Protein content of wild-type mouse kidney [1-182 of 5106]

Whole kidneys from wild-type mice were lysed in RIPA buffer, digested with trypsin and measured by tandem-mass-tag mass spectrometry. These animals served as controls for mice lacking Pcmt1, the enzyme that repairs isoaspartate damage in aged proteins.

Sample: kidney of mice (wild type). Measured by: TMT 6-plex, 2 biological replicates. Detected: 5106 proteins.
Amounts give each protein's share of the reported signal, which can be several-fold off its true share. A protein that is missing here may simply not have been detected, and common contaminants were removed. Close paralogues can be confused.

{"rank": 1, "symbol": "Atp5f1b", "protein": "ATP synthase F(1) complex catalytic subunit beta, mitochondrial", "amount (%)": 1.4}
{"rank": 2, "symbol": "Atp5f1a", "protein": "ATP synthase F(1) complex subunit alpha, mitochondrial", "amount (%)": 1}
{"rank": 3, "symbol": "Aldob", "protein": "Fructose-bisphosphate aldolase B", "amount (%)": 0.96}
{"rank": 4, "symbol": "Lrp2", "protein": "Low-density lipoprotein receptor-related protein 2", "amount (%)": 0.91}
{"rank": 5, "symbol": "Gapdh", "protein": "Glyceraldehyde-3-phosphate dehydrogenase", "amount (%)": 0.76}
{"rank": 6, "symbol": "Atp1a1", "protein": "Sodium/potassium-transporting ATPase subunit alpha-1", "amount (%)": 0.71}
{"rank": 7, "symbol": "Ldhb", "protein": "L-lactate dehydrogenase B chain", "amount (%)": 0.64}
{"rank": 8, "symbol": "Ass1", "protein": "Argininosuccinate synthase", "amount (%)": 0.63}
{"rank": 9, "symbol": "Pc", "protein": "Pyruvate carboxylase, mitochondrial", "amount (%)": 0.5}
{"rank": 10, "symbol": "Mdh2", "protein": "Malate dehydrogenase, mitochondrial", "amount (%)": 0.5}
{"rank": 11, "symbol": "Slc25a5", "protein": "ADP/ATP translocase 2", "amount (%)": 0.48}
{"rank": 12, "symbol": "Cltc", "protein": "Clathrin heavy chain 1", "amount (%)": 0.45}
{"rank": 13, "symbol": "Pgk1", "protein": "Phosphoglycerate kinase 1", "amount (%)": 0.44}
{"rank": 14, "symbol": "Slc25a3", "protein": "Solute carrier family 25 member 3", "amount (%)": 0.44}
{"rank": 15, "symbol": "Got2", "protein": "Aspartate aminotransferase, mitochondrial", "amount (%)": 0.42}
{"rank": 16, "symbol": "Mdh1", "protein": "Malate dehydrogenase, cytoplasmic", "amount (%)": 0.41}
{"rank": 17, "symbol": "Akr1a1", "protein": "Aldo-keto reductase family 1 member A1", "amount (%)": 0.4}
{"rank": 18, "symbol": "Aco2", "protein": "Aconitate hydratase, mitochondrial", "amount (%)": 0.4}
{"rank": 19, "symbol": "Dync1h1", "protein": "Cytoplasmic dynein 1 heavy chain 1", "amount (%)": 0.4}
{"rank": 20, "symbol": "Ppia", "protein": "Peptidyl-prolyl cis-trans isomerase A", "amount (%)": 0.39}
{"rank": 21, "symbol": "Idh2", "protein": "Isocitrate dehydrogenase [NADP], mitochondrial", "amount (%)": 0.39}
{"rank": 22, "symbol": "Idh1", "protein": "Isocitrate dehydrogenase [NADP] cytoplasmic", "amount (%)": 0.39}
{"rank": 23, "symbol": "Acaa2", "protein": "3-ketoacyl-CoA thiolase, mitochondrial", "amount (%)": 0.38}
{"rank": 24, "symbol": "Eno1", "protein": "Alpha-enolase", "amount (%)": 0.38}
{"rank": 25, "symbol": "Hspd1", "protein": "60 kDa heat shock protein, mitochondrial", "amount (%)": 0.37}
{"rank": 26, "symbol": "Aadat", "protein": "Kynurenine/alpha-aminoadipate aminotransferase, mitochondrial", "amount (%)": 0.35}
{"rank": 27, "symbol": "Eef2", "protein": "Elongation factor 2", "amount (%)": 0.34}
{"rank": 28, "symbol": "Aldh1l1", "protein": "Cytosolic 10-formyltetrahydrofolate dehydrogenase", "amount (%)": 0.34}
{"rank": 29, "symbol": "Atp1b1", "protein": "Sodium/potassium-transporting ATPase subunit beta-1", "amount (%)": 0.32}
{"rank": 30, "symbol": "Glud1", "protein": "Glutamate dehydrogenase 1, mitochondrial", "amount (%)": 0.32}
{"rank": 31, "symbol": "Sdha", "protein": "Succinate dehydrogenase [ubiquinone] flavoprotein subunit, mitochondrial", "amount (%)": 0.31}
{"rank": 32, "symbol": "Gatm", "protein": "Glycine amidinotransferase, mitochondrial", "amount (%)": 0.31}
{"rank": 33, "symbol": "Prdx1", "protein": "Peroxiredoxin-1", "amount (%)": 0.3}
{"rank": 34, "symbol": "Aldh6a1", "protein": "Methylmalonate-semialdehyde/malonate-semialdehyde dehydrogenase [acylating], mitochondrial", "amount (%)": 0.3}
{"rank": 35, "symbol": "Cox4i1", "protein": "Cytochrome c oxidase subunit 4 isoform 1, mitochondrial", "amount (%)": 0.3}
{"rank": 36, "symbol": "Oxct1", "protein": "Succinyl-CoA:3-ketoacid coenzyme A transferase 1, mitochondrial", "amount (%)": 0.3}
{"rank": 37, "symbol": "Lrpprc", "protein": "Leucine-rich PPR motif-containing protein, mitochondrial", "amount (%)": 0.29}
{"rank": 38, "symbol": "Prdx5", "protein": "Peroxiredoxin-5, mitochondrial", "amount (%)": 0.29}
{"rank": 39, "symbol": "Acsm2", "protein": "Acyl-coenzyme A synthetase ACSM2, mitochondrial", "amount (%)": 0.29}
{"rank": 40, "symbol": "Hspa9", "protein": "Stress-70 protein, mitochondrial", "amount (%)": 0.29}
{"rank": 41, "symbol": "Mep1a", "protein": "Meprin A subunit alpha", "amount (%)": 0.28}
{"rank": 42, "symbol": "Aco1", "protein": "Cytoplasmic aconitate hydratase", "amount (%)": 0.26}
{"rank": 43, "symbol": "Hadha", "protein": "Trifunctional enzyme subunit alpha, mitochondrial", "amount (%)": 0.26}
{"rank": 44, "symbol": "Acadvl", "protein": "Very long-chain specific acyl-CoA dehydrogenase, mitochondrial", "amount (%)": 0.26}
{"rank": 45, "symbol": "Ldha", "protein": "L-lactate dehydrogenase A chain", "amount (%)": 0.25}
{"rank": 46, "symbol": "Alb", "protein": "Albumin", "amount (%)": 0.25}
{"rank": 47, "symbol": "Hsp90b1", "protein": "Endoplasmin", "amount (%)": 0.25}
{"rank": 48, "symbol": "Atp6v1a", "protein": "V-type proton ATPase catalytic subunit A", "amount (%)": 0.25}
{"rank": 49, "symbol": "Atp5pb", "protein": "ATP synthase peripheral stalk subunit b, mitochondrial", "amount (%)": 0.24}
{"rank": 50, "symbol": "Calr", "protein": "Calreticulin", "amount (%)": 0.24}
{"rank": 51, "symbol": "Slc27a2", "protein": "Long-chain fatty acid transport protein 2", "amount (%)": 0.24}
{"rank": 52, "symbol": "Myh9", "protein": "Myosin-9", "amount (%)": 0.24}
{"rank": 53, "symbol": "Etfb", "protein": "Electron transfer flavoprotein subunit beta", "amount (%)": 0.24}
{"rank": 54, "symbol": "Ndufs1", "protein": "NADH-ubiquinone oxidoreductase 75 kDa subunit, mitochondrial", "amount (%)": 0.24}
{"rank": 55, "symbol": "Pck1", "protein": "Phosphoenolpyruvate carboxykinase, cytosolic [GTP]", "amount (%)": 0.24}
{"rank": 56, "symbol": "Fh", "protein": "Fumarate hydratase, mitochondrial", "amount (%)": 0.23}
{"rank": 57, "symbol": "Sult1d1", "protein": "Sulfotransferase 1 family member D1", "amount (%)": 0.23}
{"rank": 58, "symbol": "Sdhb", "protein": "Succinate dehydrogenase [ubiquinone] iron-sulfur subunit, mitochondrial", "amount (%)": 0.23}
{"rank": 59, "symbol": "Ehhadh", "protein": "Peroxisomal bifunctional enzyme", "amount (%)": 0.22}
{"rank": 60, "symbol": "Pdia3", "protein": "Protein disulfide-isomerase A3", "amount (%)": 0.22}
{"rank": 61, "symbol": "Ezr", "protein": "Ezrin", "amount (%)": 0.22}
{"rank": 62, "symbol": "Uqcrc2", "protein": "Cytochrome b-c1 complex subunit 2, mitochondrial", "amount (%)": 0.22}
{"rank": 63, "symbol": "Cycs", "protein": "Cytochrome c, somatic", "amount (%)": 0.22}
{"rank": 64, "symbol": "Vcl", "protein": "Vinculin", "amount (%)": 0.22}
{"rank": 65, "symbol": "Cat", "protein": "Catalase", "amount (%)": 0.22}
{"rank": 66, "symbol": "Acsl1", "protein": "Long-chain-fatty-acid--CoA ligase 1", "amount (%)": 0.22}
{"rank": 67, "symbol": "Scp2", "protein": "Sterol carrier protein 2", "amount (%)": 0.21}
{"rank": 68, "symbol": "Mthfd1", "protein": "C-1-tetrahydrofolate synthase, cytoplasmic", "amount (%)": 0.21}
{"rank": 69, "symbol": "Vcp", "protein": "Transitional endoplasmic reticulum ATPase", "amount (%)": 0.21}
{"rank": 70, "symbol": "Cs", "protein": "Citrate synthase, mitochondrial", "amount (%)": 0.21}
{"rank": 71, "symbol": "Dld", "protein": "Dihydrolipoyl dehydrogenase, mitochondrial", "amount (%)": 0.21}
{"rank": 72, "symbol": "Cbr1", "protein": "Carbonyl reductase [NADPH] 1", "amount (%)": 0.2}
{"rank": 73, "symbol": "P4hb", "protein": "Protein disulfide-isomerase", "amount (%)": 0.2}
{"rank": 74, "symbol": "Uqcrc1", "protein": "Cytochrome b-c1 complex subunit 1, mitochondrial", "amount (%)": 0.2}
{"rank": 75, "symbol": "Pdhb", "protein": "Pyruvate dehydrogenase E1 component subunit beta, mitochondrial", "amount (%)": 0.2}
{"rank": 76, "symbol": "Tln1", "protein": "Talin-1", "amount (%)": 0.19}
{"rank": 77, "symbol": "Hspa8", "protein": "Heat shock cognate 71 kDa protein", "amount (%)": 0.19}
{"rank": 78, "symbol": "Nnt", "protein": "NAD(P) transhydrogenase, mitochondrial", "amount (%)": 0.19}
{"rank": 79, "symbol": "Suclg2", "protein": "Succinate--CoA ligase [GDP-forming] subunit beta, mitochondrial", "amount (%)": 0.19}
{"rank": 80, "symbol": "Aldh4a1", "protein": "Delta-1-pyrroline-5-carboxylate dehydrogenase, mitochondrial", "amount (%)": 0.19}
{"rank": 81, "symbol": "Sord", "protein": "Sorbitol dehydrogenase", "amount (%)": 0.19}
{"rank": 82, "symbol": "Aldh2", "protein": "Aldehyde dehydrogenase, mitochondrial", "amount (%)": 0.19}
{"rank": 83, "symbol": "Etfdh", "protein": "Electron transfer flavoprotein-ubiquinone oxidoreductase, mitochondrial", "amount (%)": 0.19}
{"rank": 84, "symbol": "Hba", "protein": "Hemoglobin subunit alpha", "amount (%)": 0.19}
{"rank": 85, "symbol": "Pdha1", "protein": "Pyruvate dehydrogenase E1 component subunit alpha, somatic form, mitochondrial", "amount (%)": 0.18}
{"rank": 86, "symbol": "Sardh", "protein": "Sarcosine dehydrogenase, mitochondrial", "amount (%)": 0.18}
{"rank": 87, "symbol": "Tpi1", "protein": "Triosephosphate isomerase", "amount (%)": 0.18}
{"rank": 88, "symbol": "Vwa8", "protein": "von Willebrand factor A domain-containing protein 8", "amount (%)": 0.18}
{"rank": 89, "symbol": "Vil1", "protein": "Villin-1", "amount (%)": 0.18}
{"rank": 90, "symbol": "Hsp90ab1", "protein": "Heat shock protein HSP 90-beta", "amount (%)": 0.18}
{"rank": 91, "symbol": "Msn", "protein": "Moesin", "amount (%)": 0.18}
{"rank": 92, "symbol": "Flna", "protein": "Filamin-A", "amount (%)": 0.18}
{"rank": 93, "symbol": "Hspa5", "protein": "Endoplasmic reticulum chaperone BiP", "amount (%)": 0.18}
{"rank": 94, "symbol": "Hadhb", "protein": "Trifunctional enzyme subunit beta, mitochondrial", "amount (%)": 0.17}
{"rank": 95, "symbol": "Tkt", "protein": "Transketolase", "amount (%)": 0.17}
{"rank": 96, "symbol": "Atp5f1c", "protein": "ATP synthase F(1) complex subunit gamma, mitochondrial", "amount (%)": 0.17}
{"rank": 97, "symbol": "Cox5b", "protein": "Cytochrome c oxidase subunit 5B, mitochondrial", "amount (%)": 0.17}
{"rank": 98, "symbol": "Acadm", "protein": "Medium-chain specific acyl-CoA dehydrogenase, mitochondrial", "amount (%)": 0.17}
{"rank": 99, "symbol": "Flnb", "protein": "Filamin-B", "amount (%)": 0.17}
{"rank": 100, "symbol": "Anxa6", "protein": "Annexin A6", "amount (%)": 0.17}
{"rank": 101, "symbol": "Akr1b1", "protein": "Aldo-keto reductase family 1 member B1", "amount (%)": 0.17}
{"rank": 102, "symbol": "Calb1", "protein": "Calbindin", "amount (%)": 0.17}
{"rank": 103, "symbol": "Cox6c", "protein": "Cytochrome c oxidase subunit 6C", "amount (%)": 0.17}
{"rank": 104, "symbol": "Ggt1", "protein": "Glutathione hydrolase 1 proenzyme", "amount (%)": 0.17}
{"rank": 105, "symbol": "Tufm", "protein": "Elongation factor Tu, mitochondrial", "amount (%)": 0.17}
{"rank": 106, "symbol": "Idh3a", "protein": "Isocitrate dehydrogenase [NAD] subunit alpha, mitochondrial", "amount (%)": 0.16}
{"rank": 107, "symbol": "Cubn", "protein": "Cubilin", "amount (%)": 0.16}
{"rank": 108, "symbol": "Eef1a1", "protein": "Elongation factor 1-alpha 1", "amount (%)": 0.16}
{"rank": 109, "symbol": "Echs1", "protein": "Enoyl-CoA hydratase, mitochondrial", "amount (%)": 0.16}
{"rank": 110, "symbol": "Pdzk1", "protein": "Na(+)/H(+) exchange regulatory cofactor NHE-RF3", "amount (%)": 0.16}
{"rank": 111, "symbol": "Atp5me", "protein": "ATP synthase F(0) complex subunit e, mitochondrial", "amount (%)": 0.16}
{"rank": 112, "symbol": "Pcca", "protein": "Propionyl-CoA carboxylase alpha chain, mitochondrial", "amount (%)": 0.16}
{"rank": 113, "symbol": "Anpep", "protein": "Aminopeptidase N", "amount (%)": 0.16}
{"rank": 114, "symbol": "Acat1", "protein": "Acetyl-CoA acetyltransferase, mitochondrial", "amount (%)": 0.16}
{"rank": 115, "symbol": "Asl", "protein": "Argininosuccinate lyase", "amount (%)": 0.15}
{"rank": 116, "symbol": "Sod1", "protein": "Superoxide dismutase [Cu-Zn]", "amount (%)": 0.15}
{"rank": 117, "symbol": "Atp5po", "protein": "ATP synthase peripheral stalk subunit OSCP, mitochondrial", "amount (%)": 0.15}
{"rank": 118, "symbol": "Myo6", "protein": "Unconventional myosin-VI", "amount (%)": 0.15}
{"rank": 119, "symbol": "Pah", "protein": "Phenylalanine-4-hydroxylase", "amount (%)": 0.15}
{"rank": 120, "symbol": "Dlst", "protein": "Dihydrolipoyllysine-residue succinyltransferase component of 2-oxoglutarate dehydrogenase complex, mitochondrial", "amount (%)": 0.15}
{"rank": 121, "symbol": "Etfa", "protein": "Electron transfer flavoprotein subunit alpha, mitochondrial", "amount (%)": 0.15}
{"rank": 122, "symbol": "Acss1", "protein": "Acetyl-coenzyme A synthetase 2-like, mitochondrial", "amount (%)": 0.15}
{"rank": 123, "symbol": "Cct8", "protein": "T-complex protein 1 subunit theta", "amount (%)": 0.15}
{"rank": 124, "symbol": "Cpt1a", "protein": "Carnitine O-palmitoyltransferase 1, liver isoform", "amount (%)": 0.15}
{"rank": 125, "symbol": "Ndufs2", "protein": "NADH dehydrogenase [ubiquinone] iron-sulfur protein 2, mitochondrial", "amount (%)": 0.15}
{"rank": 126, "symbol": "Anxa5", "protein": "Annexin A5", "amount (%)": 0.14}
{"rank": 127, "symbol": "Aldh9a1", "protein": "4-trimethylaminobutyraldehyde dehydrogenase", "amount (%)": 0.14}
{"rank": 128, "symbol": "Gdi2", "protein": "Rab GDP dissociation inhibitor beta", "amount (%)": 0.14}
{"rank": 129, "symbol": "Aass", "protein": "Alpha-aminoadipic semialdehyde synthase, mitochondrial", "amount (%)": 0.14}
{"rank": 130, "symbol": "Pgm1", "protein": "Phosphoglucomutase-1", "amount (%)": 0.14}
{"rank": 131, "symbol": "Chdh", "protein": "Choline dehydrogenase, mitochondrial", "amount (%)": 0.14}
{"rank": 132, "symbol": "Vdac2", "protein": "Non-selective voltage-gated ion channel VDAC2", "amount (%)": 0.14}
{"rank": 133, "symbol": "Ace", "protein": "Angiotensin-converting enzyme", "amount (%)": 0.14}
{"rank": 134, "symbol": "Ncl", "protein": "Nucleolin", "amount (%)": 0.14}
{"rank": 135, "symbol": "Ndufv1", "protein": "NADH dehydrogenase [ubiquinone] flavoprotein 1, mitochondrial", "amount (%)": 0.14}
{"rank": 136, "symbol": "Gpi", "protein": "Glucose-6-phosphate isomerase", "amount (%)": 0.13}
{"rank": 137, "symbol": "Phb1", "protein": "Prohibitin 1", "amount (%)": 0.13}
{"rank": 138, "symbol": "Hsd17b4", "protein": "Peroxisomal multifunctional enzyme type 2", "amount (%)": 0.13}
{"rank": 139, "symbol": "Mtco2", "protein": "Cytochrome c oxidase subunit 2", "amount (%)": 0.13}
{"rank": 140, "symbol": "Gstm1", "protein": "Glutathione S-transferase Mu 1", "amount (%)": 0.13}
{"rank": 141, "symbol": "Dlat", "protein": "Dihydrolipoyllysine-residue acetyltransferase component of pyruvate dehydrogenase complex, mitochondrial", "amount (%)": 0.13}
{"rank": 142, "symbol": "Vdac1", "protein": "Non-selective voltage-gated ion channel VDAC1", "amount (%)": 0.13}
{"rank": 143, "symbol": "Hsp90aa1", "protein": "Heat shock protein HSP 90-alpha", "amount (%)": 0.13}
{"rank": 144, "symbol": "Rplp0", "protein": "Large ribosomal subunit protein uL10", "amount (%)": 0.13}
{"rank": 145, "symbol": "Ywhae", "protein": "14-3-3 protein epsilon", "amount (%)": 0.13}
{"rank": 146, "symbol": "Hadh", "protein": "Hydroxyacyl-coenzyme A dehydrogenase, mitochondrial", "amount (%)": 0.13}
{"rank": 147, "symbol": "Sucla2", "protein": "Succinate--CoA ligase [ADP-forming] subunit beta, mitochondrial", "amount (%)": 0.13}
{"rank": 148, "symbol": "Ywhaz", "protein": "14-3-3 protein zeta/delta", "amount (%)": 0.13}
{"rank": 149, "symbol": "Ahcy", "protein": "Adenosylhomocysteinase", "amount (%)": 0.13}
{"rank": 150, "symbol": "Hnrnpu", "protein": "Heterogeneous nuclear ribonucleoprotein U", "amount (%)": 0.13}
{"rank": 151, "symbol": "Gpd1", "protein": "Glycerol-3-phosphate dehydrogenase [NAD(+)], cytoplasmic", "amount (%)": 0.12}
{"rank": 152, "symbol": "Atp5pd", "protein": "ATP synthase peripheral stalk subunit d, mitochondrial", "amount (%)": 0.12}
{"rank": 153, "symbol": "Taldo1", "protein": "Transaldolase", "amount (%)": 0.12}
{"rank": 154, "symbol": "Opa1", "protein": "Dynamin-like GTPase OPA1, mitochondrial", "amount (%)": 0.12}
{"rank": 155, "symbol": "Lap3", "protein": "Cytosol aminopeptidase", "amount (%)": 0.12}
{"rank": 156, "symbol": "Esd", "protein": "S-formylglutathione hydrolase", "amount (%)": 0.12}
{"rank": 157, "symbol": "Ndufab1", "protein": "Acyl carrier protein, mitochondrial", "amount (%)": 0.12}
{"rank": 158, "symbol": "Grhpr", "protein": "Glyoxylate reductase/hydroxypyruvate reductase", "amount (%)": 0.12}
{"rank": 159, "symbol": "Iqgap1", "protein": "Ras GTPase-activating-like protein IQGAP1", "amount (%)": 0.12}
{"rank": 160, "symbol": "Fbp1", "protein": "Fructose-1,6-bisphosphatase 1", "amount (%)": 0.11}
{"rank": 161, "symbol": "Rps4x", "protein": "Small ribosomal subunit protein eS4", "amount (%)": 0.11}
{"rank": 162, "symbol": "Dbt", "protein": "Lipoamide acyltransferase component of branched-chain alpha-keto acid dehydrogenase complex, mitochondrial", "amount (%)": 0.11}
{"rank": 163, "symbol": "Ivd", "protein": "Isovaleryl-CoA dehydrogenase, mitochondrial", "amount (%)": 0.11}
{"rank": 164, "symbol": "Phb2", "protein": "Prohibitin-2", "amount (%)": 0.11}
{"rank": 165, "symbol": "Acadl", "protein": "Long-chain specific acyl-CoA dehydrogenase, mitochondrial", "amount (%)": 0.11}
{"rank": 166, "symbol": "Cpt2", "protein": "Carnitine O-palmitoyltransferase 2, mitochondrial", "amount (%)": 0.11}
{"rank": 167, "symbol": "Ca2", "protein": "Carbonic anhydrase 2", "amount (%)": 0.11}
{"rank": 168, "symbol": "Aldoa", "protein": "Fructose-bisphosphate aldolase A", "amount (%)": 0.11}
{"rank": 169, "symbol": "Rps3", "protein": "Small ribosomal subunit protein uS3", "amount (%)": 0.11}
{"rank": 170, "symbol": "Tkfc", "protein": "Triokinase/FMN cyclase", "amount (%)": 0.11}
{"rank": 171, "symbol": "Enpep", "protein": "Glutamyl aminopeptidase", "amount (%)": 0.11}
{"rank": 172, "symbol": "Bphl", "protein": "Serine hydrolase BPHL", "amount (%)": 0.11}
{"rank": 173, "symbol": "Hnrnpf", "protein": "Heterogeneous nuclear ribonucleoprotein F", "amount (%)": 0.11}
{"rank": 174, "symbol": "Pccb", "protein": "Propionyl-CoA carboxylase beta chain, mitochondrial", "amount (%)": 0.11}
{"rank": 175, "symbol": "Got1", "protein": "Aspartate aminotransferase, cytoplasmic", "amount (%)": 0.11}
{"rank": 176, "symbol": "Atp5f1e", "protein": "ATP synthase F(1) complex subunit epsilon, mitochondrial", "amount (%)": 0.11}
{"rank": 177, "symbol": "Mep1b", "protein": "Meprin A subunit beta", "amount (%)": 0.11}
{"rank": 178, "symbol": "Pdcd6ip", "protein": "Programmed cell death 6-interacting protein", "amount (%)": 0.11}
{"rank": 179, "symbol": "Cryl1", "protein": "Lambda-crystallin homolog", "amount (%)": 0.11}
{"rank": 180, "symbol": "Mccc1", "protein": "Methylcrotonoyl-CoA carboxylase subunit alpha, mitochondrial", "amount (%)": 0.11}
{"rank": 181, "symbol": "Slc12a1", "protein": "Solute carrier family 12 member 1", "amount (%)": 0.1}
{"rank": 182, "symbol": "Hnrnpa2b1", "protein": "Heterogeneous nuclear ribonucleoproteins A2/B1", "amount (%)": 0.1}

Mitochondrial energy metabolism dominates the top, with ATP synthase subunits, TCA-cycle enzymes and fatty-acid oxidation enzymes, as expected for the oxygen-hungry proximal tubule. Tubular markers stand out: the endocytic receptor megalin (Lrp2), aldolase B, the brush-border metalloprotease meprin A, the creatine-synthesis enzyme Gatm and the Na+/K+-ATPase. Albumin comes partly from blood and filtrate held in the organ.